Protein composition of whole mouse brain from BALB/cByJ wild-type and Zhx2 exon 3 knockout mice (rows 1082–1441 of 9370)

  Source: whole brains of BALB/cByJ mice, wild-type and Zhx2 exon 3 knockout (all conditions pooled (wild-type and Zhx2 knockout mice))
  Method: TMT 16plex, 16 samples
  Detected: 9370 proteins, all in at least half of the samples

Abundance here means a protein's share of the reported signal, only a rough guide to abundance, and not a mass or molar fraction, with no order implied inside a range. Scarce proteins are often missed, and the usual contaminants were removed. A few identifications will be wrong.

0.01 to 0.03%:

| gene name | protein name |
| --- | --- |
| Abcb1a | ATP-dependent translocase ABCB1 |
| Ablim1 | Actin-binding LIM protein 1 |
| Acaa2 | 3-ketoacyl-CoA thiolase, mitochondrial |
| Acadvl | Very long-chain specific acyl-CoA dehydrogenase, mitochondrial |
| Acin1 | Apoptotic chromatin condensation inducer in the nucleus |
| Acox1 | Peroxisomal acyl-coenzyme A oxidase 1 |
| Acsl3 | Fatty acid CoA ligase Acsl3 |
| Acss1 | Acetyl-coenzyme A synthetase 2-like, mitochondrial |
| Actr10 | Actin-related protein 10 |
| Adam22 | Disintegrin and metalloproteinase domain-containing protein 22 |
| Agrn | Agrin |
| Ajm1 | Apical junction component 1 homolog |
| Ak3 | GTP:AMP phosphotransferase AK3, mitochondrial |
| Akap5 | A-kinase anchor protein 5 |
| Akr1b1 | Aldo-keto reductase family 1 member B1 |
| Alad | Delta-aminolevulinic acid dehydratase |
| Ap1g1 | AP-1 complex subunit gamma-1 |
| Apoa1 | Apolipoprotein A-I |
| Appl1 | DCC-interacting protein 13-alpha |
| Arfgef1 | Brefeldin A-inhibited guanine nucleotide-exchange protein 1 |
| Arhgap21 | Rho GTPase-activating protein 21 |
| Arhgap32 | Rho GTPase-activating protein 32 |
| Arhgap44 | Rho GTPase-activating protein 44 |
| Arrb1 | Beta-arrestin-1 |
| Aspa | Aspartoacylase |
| Astn1 | Astrotactin-1 |
| Atg2b | Autophagy-related protein 2 homolog B |
| Atp5me | ATP synthase F(0) complex subunit e, mitochondrial |
| Atp5mg | ATP synthase F(0) complex subunit g, mitochondrial |
| Atp6v1f | V-type proton ATPase subunit F |
| Atxn10 | Ataxin-10 |
| Bag6 | Large proline-rich protein BAG6 |
| Bcan | Brevican core protein |
| Birc6 | Dual E2 ubiquitin-conjugating enzyme/E3 ubiquitin-protein ligase BIRC6 |
| Bphl | Serine hydrolase BPHL |
| Bpnt1 | 3'(2'),5'-bisphosphate nucleotidase 1 |
| Bzw2 | eIF5-mimic protein 1 |
| C3 | Complement C3 |
| Ca8 | Carbonic anhydrase-related protein |
| Cacna1a | Voltage-dependent P/Q-type calcium channel subunit alpha-1A |
| Cacna2d2 | Voltage-dependent calcium channel subunit alpha-2/delta-2 |
| Cadps2 | Calcium-dependent secretion activator 2 |
| Camk2d | Calcium/calmodulin-dependent protein kinase type II subunit delta |
| Camkk2 | Calcium/calmodulin-dependent protein kinase kinase 2 |
| Camsap1 | Calmodulin-regulated spectrin-associated protein 1 |
| Camsap3 | Calmodulin-regulated spectrin-associated protein 3 |
| Caprin1 | Caprin-1 |
| Cdc37 | Hsp90 co-chaperone Cdc37 |
| Cdk5 | Cyclin-dependent kinase 5 |
| Cend1 | Cell cycle exit and neuronal differentiation protein 1 |
| Cenpv | Centromere protein V |
| Cisd1 | CDGSH iron-sulfur domain-containing protein 1 |
| Ckap4 | Cytoskeleton-associated protein 4 |
| Cops6 | COP9 signalosome complex subunit 6 |
| Coro1c | Coronin-1C |
| Coro2b | Coronin-2B |
| Cotl1 | Coactosin-like protein |
| Cpne5 | Copine-5 |
| Cpt1a | Carnitine O-palmitoyltransferase 1, liver isoform |
| Csnk1d | Casein kinase I isoform delta |
| Csnk2a1 | Casein kinase II subunit alpha |
| Csrp1 | Cysteine and glycine-rich protein 1 |
| Ctbp1 | C-terminal-binding protein 1 |
| Ctsd | Cathepsin D |
| Daam1 | Disheveled-associated activator of morphogenesis 1 |
| Dbnl | Drebrin-like protein |
| Dbt | Lipoamide acyltransferase component of branched-chain alpha-keto acid dehydrogenase complex, mitochondrial |
| Dctn5 | Dynactin subunit 5 |
| Ddx6 | Probable ATP-dependent RNA helicase DDX6 |
| Dgkb | Diacylglycerol kinase beta |
| Dgkh | Diacylglycerol kinase eta |
| Dgkq | Diacylglycerol kinase theta |
| Diaph1 | Protein diaphanous homolog 1 |
| Diaph2 | Protein diaphanous homolog 2 |
| Dis3l2 | DIS3-like exonuclease 2 |
| Dmd | Dystrophin |
| Dmxl1 | DmX-like protein 1 |
| Dnaja1 | DnaJ homolog subfamily A member 1 |
| Dnajc11 | DnaJ homolog subfamily C member 11 |
| Dnm2 | Dynamin-2 |
| Dock3 | Dedicator of cytokinesis protein 3 |
| Dock4 | Dedicator of cytokinesis protein 4 |
| Dock7 | Dedicator of cytokinesis protein 7 |
| Dtna | Dystrobrevin alpha |
| Dync1li1 | Cytoplasmic dynein 1 light intermediate chain 1 |
| Dync2h1 | Cytoplasmic dynein 2 heavy chain 1 |
| Ehd4 | EH domain-containing protein 4 |
| Eif2s1 | Eukaryotic translation initiation factor 2 subunit 1 |
| Eif2s2 | Eukaryotic translation initiation factor 2 subunit 2 |
| Eif2s3x | Eukaryotic translation initiation factor 2 subunit 3, X-linked |
| Eif3b | Eukaryotic translation initiation factor 3 subunit B |
| Eif3f | Eukaryotic translation initiation factor 3 subunit F |
| Eif4a3 | Eukaryotic initiation factor 4A-III |
| Eif5 | Eukaryotic translation initiation factor 5 |
| Elp1 | Elongator complex protein 1 |
| Eml1 | Echinoderm microtubule-associated protein-like 1 |
| Enpp6 | Glycerophosphocholine cholinephosphodiesterase ENPP6 |
| Epdr1 | Mammalian ependymin-related protein 1 |
| Epn2 | Epsin-2 |
| Eps15 | Epidermal growth factor receptor substrate 15 |
| Erc1 | ELKS/Rab6-interacting/CAST family member 1 |
| Erp44 | Endoplasmic reticulum resident protein 44 |
| Etf1 | Eukaryotic peptide chain release factor subunit 1 |
| Exoc1 | Exocyst complex component 1 |
| Exoc4 | Exocyst complex component 4 |
| Exoc5 | Exocyst complex component 5 |
| Exoc6b | Exocyst complex component 6B |
| Ezr | Ezrin |
| Fabp3 | Fatty acid-binding protein, heart |
| Fahd2a | Oxaloacetate tautomerase Fahd2a, mitochondrial |
| FAM120A | Constitutive coactivator of PPAR-gamma-like protein 1 |
| Farp1 | FERM, ARHGEF and pleckstrin domain-containing protein 1 |
| Farsa | Phenylalanine--tRNA ligase alpha subunit |
| Farsb | Phenylalanine--tRNA ligase beta subunit |
| Fbxo2 | F-box only protein 2 |
| Fbxo41 | F-box only protein 41 |
| Fdps | Farnesyl pyrophosphate synthase |
| Fermt2 | Fermitin family homolog 2 |
| Fkbp4 | Peptidyl-prolyl cis-trans isomerase FKBP4 |
| Flii | Protein flightless-1 homolog |
| Fmnl2 | Formin-like protein 2 |
| Fry | Protein furry homolog |
| Fth1 | Ferritin heavy chain |
| Fubp1 | Far upstream element-binding protein 1 |
| Fxr1 | RNA-binding protein FXR1 |
| Fyn | Tyrosine-protein kinase Fyn |
| Gabarapl2 | Gamma-aminobutyric acid receptor-associated protein-like 2 |
| Gabrg2 | Gamma-aminobutyric acid receptor subunit gamma-2 |
| Gad1 | Glutamate decarboxylase 1 |
| Gars1 | Glycine--tRNA ligase |
| Gcc2 | GRIP and coiled-coil domain-containing protein 2 |
| Gfm1 | Elongation factor G, mitochondrial |
| Glrx | Glutaredoxin-1 |
| Gna13 | Guanine nucleotide-binding protein subunit alpha-13 |
| Golga3 | Golgin subfamily A member 3 |
| Golga4 | Golgin subfamily A member 4 |
| Gpd1l | Glycerol-3-phosphate dehydrogenase 1-like protein |
| Gpm6b | Neuronal membrane glycoprotein M6-b |
| Grhpr | Glyoxylate reductase/hydroxypyruvate reductase |
| Grm2 | Metabotropic glutamate receptor 2 |
| Grm5 | Metabotropic glutamate receptor 5 |
| Gsn | Gelsolin |
| Gsr | Glutathione reductase, mitochondrial |
| Gsta4 | Glutathione S-transferase A4 |
| Gucy1b1 | Guanylate cyclase soluble subunit beta-1 |
| Hapln1 | Hyaluronan and proteoglycan link protein 1 |
| Hepacam | Hepatic and glial cell adhesion molecule |
| Herc2 | E3 ubiquitin-protein ligase HERC2 |
| Hip1 | Huntingtin-interacting protein 1 |
| Hmgb1 | High mobility group protein B1 |
| Hmox2 | Heme oxygenase 2 |
| Hnmt | Histamine N-methyltransferase |
| Hook3 | Protein Hook homolog 3 |
| Hpx | Hemopexin |
| Hsdl2 | Hydroxysteroid dehydrogenase-like protein 2 |
| Impa1 | Inositol monophosphatase 1 |
| Inpp5f | Phosphatidylinositide phosphatase SAC2 |
| Ipo7 | Importin-7 |
| Iqgap1 | Ras GTPase-activating-like protein IQGAP1 |
| Itgav | Integrin alpha-V |
| Itsn2 | Intersectin-2 |
| Kcnj10 | ATP-sensitive inward rectifier potassium channel 10 |
| Kctd12 | BTB/POZ domain-containing protein KCTD12 |
| Kctd16 | BTB/POZ domain-containing protein KCTD16 |
| Kiaa0513 | Uncharacterized protein KIAA0513 |
| Lama2 | Laminin subunit alpha-2 |
| Lamb2 | Laminin subunit beta-2 |
| Larp1 | La-related protein 1 |
| Lgi3 | Leucine-rich repeat LGI family member 3 |
| Llgl1 | Lethal(2) giant larvae protein homolog 1 |
| Lrpap1 | Alpha-2-macroglobulin receptor-associated protein |
| Lsamp | Limbic system-associated membrane protein |
| Magi1 | Membrane-associated guanylate kinase, WW and PDZ domain-containing protein 1 |
| Magi2 | Membrane-associated guanylate kinase, WW and PDZ domain-containing protein 2 |
| Mcu | Calcium uniporter protein, mitochondrial |
| Metap2 | Methionine aminopeptidase 2 |
| Mia3 | Transport and Golgi organization protein 1 homolog |
| Mif | Macrophage migration inhibitory factor |
| Mmut | Methylmalonyl-CoA mutase, mitochondrial |
| Mon2 | Protein MON2 homolog |
| Mpp1 | 55 kDa erythrocyte membrane protein |
| Mprip | Myosin phosphatase Rho-interacting protein |
| Mrps22 | Small ribosomal subunit protein mS22 |
| Mthfd1l | Monofunctional C1-tetrahydrofolate synthase, mitochondrial |
| Myo1c | Unconventional myosin-Ic |
| Nadk2 | NAD kinase 2, mitochondrial |
| Nampt | Nicotinamide phosphoribosyltransferase |
| Ncam2 | Neural cell adhesion molecule 2 |
| Ncan | Neurocan core protein |
| Ndufa11 | NADH dehydrogenase [ubiquinone] 1 alpha subcomplex subunit 11 |
| Ndufb6 | NADH dehydrogenase [ubiquinone] 1 beta subcomplex subunit 6 |
| Ndufb8 | NADH dehydrogenase [ubiquinone] 1 beta subcomplex subunit 8, mitochondrial |
| Nedd4 | E3 ubiquitin-protein ligase NEDD4 |
| Nherf1 | Na(+)/H(+) exchange regulatory cofactor NHE-RF1 |
| Niban2 | Protein Niban 2 |
| Nisch | Nischarin |
| Nme1 | Nucleoside diphosphate kinase A |
| Nomo1 | BOS complex subunit NOMO1 |
| Nono | Non-POU domain-containing octamer-binding protein |
| Nptxr | Neuronal pentraxin receptor |
| Nrdc | Nardilysin |
| Nrgn | Neurogranin |
| Nrxn3 | Neurexin-3 |
| Nsfl1c | NSFL1 cofactor p47 |
| Nudt11/Nudt10 | Diphosphoinositol polyphosphate phosphohydrolase 3-beta |
| Nup93 | Nuclear pore complex protein Nup93 |
| Oplah | 5-oxoprolinase |
| Osbp | Oxysterol-binding protein 1 |
| Osbpl6 | Oxysterol-binding protein-related protein 6 |
| Otub1 | Ubiquitin thioesterase OTUB1 |
| Pacs1 | Phosphofurin acidic cluster sorting protein 1 |
| Pacs2 | Phosphofurin acidic cluster sorting protein 2 |
| Pam | Peptidyl-glycine alpha-amidating monooxygenase |
| Pank4 | 4'-phosphopantetheine phosphatase |
| Pcbp3 | Poly(rC)-binding protein 3 |
| Pcp4 | Calmodulin regulator protein PCP4 |
| Pdcd10 | Programmed cell death protein 10 |
| Pdhx | Pyruvate dehydrogenase protein X component, mitochondrial |
| Pdia6 | Protein disulfide-isomerase A6 |
| Pdk3 | [Pyruvate dehydrogenase (acetyl-transferring)] kinase isozyme 3, mitochondrial |
| Pea15 | Astrocytic phosphoprotein PEA-15 |
| Pef1 | Peflin |
| Pex5l | PEX5-related protein |
| Pfas | Phosphoribosylformylglycinamidine synthase |
| Pfkfb2 | 6-phosphofructo-2-kinase/fructose-2,6-bisphosphatase 2 |
| Pgls | 6-phosphogluconolactonase |
| Phyhipl | Phytanoyl-CoA hydroxylase-interacting protein-like |
| Picalm | Phosphatidylinositol-binding clathrin assembly protein |
| Pik3r4 | Phosphoinositide 3-kinase regulatory subunit 4 |
| Pip4k2c | Phosphatidylinositol 5-phosphate 4-kinase type-2 gamma |
| Pitpnc1 | Cytoplasmic phosphatidylinositol transfer protein 1 |
| Plaa | Phospholipase A-2-activating protein |
| Plpbp | Pyridoxal phosphate homeostasis protein |
| Plxna1 | Plexin-A1 |
| Pnp | Purine nucleoside phosphorylase |
| Polr2a | DNA-directed RNA polymerase II subunit RPB1 |
| Ppa2 | Inorganic pyrophosphatase 2, mitochondrial |
| Ppil1 | Peptidyl-prolyl cis-trans isomerase-like 1 |
| Ppm1a | Protein phosphatase 1A |
| Ppp1r9b | Neurabin-2 |
| Ppp2ca | Serine/threonine-protein phosphatase 2A catalytic subunit alpha isoform |
| Ppp2r5c | Serine/threonine-protein phosphatase 2A 56 kDa regulatory subunit gamma isoform |
| Ppp3cb | Serine/threonine-protein phosphatase 2B catalytic subunit beta isoform |
| Ppp5c | Serine/threonine-protein phosphatase 5 |
| Prkar2a | cAMP-dependent protein kinase type II-alpha regulatory subunit |
| Prkar2b | cAMP-dependent protein kinase type II-beta regulatory subunit |
| Prkcd | Protein kinase C delta type |
| Prpf6 | Pre-mRNA-processing factor 6 |
| Psat1 | Phosphoserine aminotransferase |
| Psmc2 | 26S proteasome regulatory subunit 7 |
| Psmd11 | 26S proteasome non-ATPase regulatory subunit 11 |
| Psmd3 | 26S proteasome non-ATPase regulatory subunit 3 |
| Psmd4 | 26S proteasome non-ATPase regulatory subunit 4 |
| Psme1 | Proteasome activator complex subunit 1 |
| Pspc1 | Paraspeckle component 1 |
| Rab3gap1 | Rab3 GTPase-activating protein catalytic subunit |
| Rabgap1 | Rab GTPase-activating protein 1 |
| Rabl6 | Rab-like protein 6 |
| Rack1 | Small ribosomal subunit protein RACK1 |
| Rap1gap | Rap1 GTPase-activating protein 1 |
| Rasgrf1 | Ras-specific guanine nucleotide-releasing factor 1 |
| Rb1cc1 | RB1-inducible coiled-coil protein 1 |
| Rnmt | mRNA cap guanine-N(7) methyltransferase |
| Rnpep | Aminopeptidase B |
| Robo2 | Roundabout homolog 2 |
| Rp2 | Protein XRP2 |
| Rpl10/Rpl10l | Large ribosomal subunit protein uL16 |
| Rpl13 | Large ribosomal subunit protein eL13 |
| Rpl6 | Large ribosomal subunit protein eL6 |
| Rpn2 | Dolichyl-diphosphooligosaccharide--protein glycosyltransferase subunit 2 |
| Rps13 | Small ribosomal subunit protein uS15 |
| Rps8 | Small ribosomal subunit protein eS8 |
| Ruvbl2 | RuvB-like 2 |
| Sacs | Sacsin |
| Sae1 | SUMO-activating enzyme subunit 1 |
| Safb | Scaffold attachment factor B1 |
| Samm50 | Sorting and assembly machinery component 50 homolog |
| Sarnp | SAP domain-containing ribonucleoprotein |
| Sart3 | Spliceosome associated factor 3, U4/U6 recycling protein |
| Scrn1 | Secernin-1 |
| Sec14l2 | SEC14-like protein 2 |
| Sec23a | Protein transport protein Sec23A |
| Serbp1 | SERPINE1 mRNA-binding protein 1 |
| Serpina1a/Serpina1c | Alpha-1-antitrypsin 1-1 |
| Setd3 | Actin-histidine N-methyltransferase |
| Sfxn1 | Sideroflexin-1 |
| Shroom2 | Protein Shroom2 |
| Sik3 | Serine/threonine-protein kinase SIK3 |
| Slc2a3 | Solute carrier family 2, facilitated glucose transporter member 3 |
| Slc8a1 | Sodium/calcium exchanger 1 |
| Smarca2 | SWI/SNF-related matrix-associated actin-dependent regulator of chromatin subfamily A member 2 |
| Snph | Syntaphilin |
| Snx5 | Sorting nexin-5 |
| Snx6 | Sorting nexin-6 |
| Sorbs1 | Sorbin and SH3 domain-containing protein 1 |
| Sos1 | Son of sevenless homolog 1 |
| Spag9 | C-Jun-amino-terminal kinase-interacting protein 4 |
| Spta1 | Spectrin alpha chain, erythrocytic 1 |
| Srgap2 | SLIT-ROBO Rho GTPase-activating protein 2 |
| Srp68 | Signal recognition particle subunit SRP68 |
| Srrm2 | Serine/arginine repetitive matrix protein 2 |
| Srrt | Serrate RNA effector molecule homolog |
| Stk24 | Serine/threonine-protein kinase 24 |
| Stx16 | Syntaxin-16 |
| Suclg2 | Succinate--CoA ligase [GDP-forming] subunit beta, mitochondrial |
| Sugp2 | SURP and G-patch domain-containing protein 2 |
| Supt5h | Transcription elongation factor SPT5 |
| Sv2b | Synaptic vesicle glycoprotein 2B |
| Syn3 | Synapsin-3 |
| Syngr1 | Synaptogyrin-1 |
| Syt2 | Synaptotagmin-2 |
| Tagln2 | Transgelin-2 |
| Tbc1d24 | TBC1 domain family member 24 |
| Tceal5 | Transcription elongation factor A protein-like 5 |
| Tfrc | Transferrin receptor protein 1 |
| Tiam1 | Rho guanine nucleotide exchange factor TIAM1 |
| Tiam2 | Rho guanine nucleotide exchange factor TIAM2 |
| Tiprl | TIP41-like protein |
| Tjp2 | Tight junction protein 2 |
| Tkfc | Triokinase/FMN cyclase |
| Tmem65 | Transmembrane protein 65 |
| Tmsb4x | Thymosin beta-4 |
| Tnks1bp1 | 182 kDa tankyrase-1-binding protein |
| Tnpo2 | Transportin-2 |
| Tom1l2 | TOM1-like protein 2 |
| Tpm3 | Tropomyosin alpha-3 chain |
| Tppp | Tubulin polymerization-promoting protein |
| Tppp3 | Tubulin polymerization-promoting protein family member 3 |
| Tprg1l | Tumor protein p63-regulated gene 1-like protein |
| Traf3 | TNF receptor-associated factor 3 |
| Trim2 | Tripartite motif-containing protein 2 |
| Trnt1 | CCA tRNA nucleotidyltransferase 1, mitochondrial |
| Twf1 | Twinfilin-1 |
| Twf2 | Twinfilin-2 |
| Txnl1 | Thioredoxin-like protein 1 |
| Txnrd1 | Thioredoxin reductase 1, cytoplasmic |
| Ube2n | Ubiquitin-conjugating enzyme E2 N |
| Ube2v2 | Ubiquitin-conjugating enzyme E2 variant 2 |
| Ubxn6 | UBX domain-containing protein 6 |
| Uchl5 | Ubiquitin carboxyl-terminal hydrolase isozyme L5 |
| Uqcrq | Cytochrome b-c1 complex subunit 8 |
| Uso1 | General vesicular transport factor p115 |
| Usp24 | Ubiquitin carboxyl-terminal hydrolase 24 |
| Vamp2 | Vesicle-associated membrane protein 2 |
| Vcam1 | Vascular cell adhesion protein 1 |
| Vps33b | Vacuolar protein sorting-associated protein 33B |
| Vps35l | VPS35 endosomal protein-sorting factor-like |
| Vps4a | Vacuolar protein sorting-associated protein 4A |
| Vps50 | Syndetin |
| Wdr44 | WD repeat-containing protein 44 |
| Wdr48 | WD repeat-containing protein 48 |
| Wnk2 | Serine/threonine-protein kinase WNK2 |
| Xpnpep1 | Xaa-Pro aminopeptidase 1 |
| Xpo7 | Exportin-7 |
| Ylpm1 | YLP motif-containing protein 1 |
| Ywhab | 14-3-3 protein beta/alpha |
| Zfr | Zinc finger RNA-binding protein |
| Znf638 | Zinc finger protein 638 |
| Zwint | Outer kinetochore KNL1 complex subunit ZWINT |
| Zzef1 | Zinc finger ZZ-type and EF-hand domain-containing protein 1 |